Sus scrofa CAMK2B, calcium/calmodulin-dependent protein kinase

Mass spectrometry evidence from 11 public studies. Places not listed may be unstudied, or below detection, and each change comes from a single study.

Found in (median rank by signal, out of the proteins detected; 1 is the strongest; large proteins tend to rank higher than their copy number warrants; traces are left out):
caudate nucleus — #130 of 5100 (1 study)
cerebral cortex — #520 of 4600 (1 study)
heart left ventricle — #410 of 2400 (2 studies, 230 to 580)
pituitary gland — #760 of 6400 (1 study)
longissimus dorsi muscle — #820 of 5100 (1 study)
fermented sausage (Sus scrofa with Lactococcus lactis) — #670 of 1900 (1 study)
heart — #1400 of 2400 (1 study)
pancreas — #2400 of 6500 (2 studies, 1400 to 3400)
pancreatic ductal organoids — #4700 of 8300 (1 study)

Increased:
longissimus dorsi muscle of large-body Lijiang pigs | 6 months vs 0 months old, large-body Lijiang pigs | 2.7x (n=3)
longissimus dorsi muscle of small-body Lijiang pigs | 6 months vs 0 months old, small-body Lijiang pigs | 2x (n=3)

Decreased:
skeletal muscle (tibialis cranialis) of 3.5-month-old pigs | Duchenne muscular dystrophy model (DMD exon 52 deletion) vs wild type | 1.8x (n=3)